AGP30 (Non-classical arabinogalactan protein 30) in Arabidopsis thaliana

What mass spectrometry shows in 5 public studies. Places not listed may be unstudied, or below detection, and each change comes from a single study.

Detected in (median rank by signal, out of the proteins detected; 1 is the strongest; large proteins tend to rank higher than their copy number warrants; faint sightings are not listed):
- root | rank 3600 of 7300 (2 studies, 2900 to 4300)

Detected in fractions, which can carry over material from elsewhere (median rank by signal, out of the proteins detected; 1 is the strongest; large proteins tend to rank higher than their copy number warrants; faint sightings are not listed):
- root, plasma membrane | rank 1200 of 4800 (1 study)

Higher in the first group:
- roots of 11-day-old Arabidopsis thaliana seedlings; 10 mM KNO3 vs 1 mM KNO3, in Col-0 wild type: 7× (n=4)
- roots of 11-day-old Arabidopsis thaliana seedlings; 10 mM KNO3 vs 1 mM KNO3, in nlp7 mutant: 4.4× (n=4)

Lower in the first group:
- Arabidopsis thaliana Col-0 plants; nitrogen starvation vs control with nitrogen: 9.3× (n=4)
- Arabidopsis thaliana plants; nitrogen starvation vs control with nitrogen, in atg5 knockout: 8.6× (n=4)
- Arabidopsis thaliana plants; nitrogen starvation vs control with nitrogen, in atg7 knockout: 19× (n=4)
- Arabidopsis thaliana plants; nitrogen starvation vs control with nitrogen, in atg8 nine-gene mutant: 11× (n=4)